# Rhodotorula toruloides RHTO_00662 – Zinc finger protein 706

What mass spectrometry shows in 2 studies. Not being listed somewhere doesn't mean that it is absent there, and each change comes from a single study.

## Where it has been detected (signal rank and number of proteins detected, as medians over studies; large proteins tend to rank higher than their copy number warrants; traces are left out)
- cultured cells  #720 of 2600 (2 studies, 360 to 1100)

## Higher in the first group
- Rhodotorula toruloides cells grown on xylose in batch bioreactors | adapted strain with 20 mmol/L H2O2 (171 h) vs parental strain without H2O2 (168 h), both in late stationary phase | 1.7× (n=3)

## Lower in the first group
- Rhodotorula toruloides CCT 7815 cells grown in batch bioreactors in chemically defined mineral medium | xylose vs glucose as carbon source, exponential phase | 18× (n=2)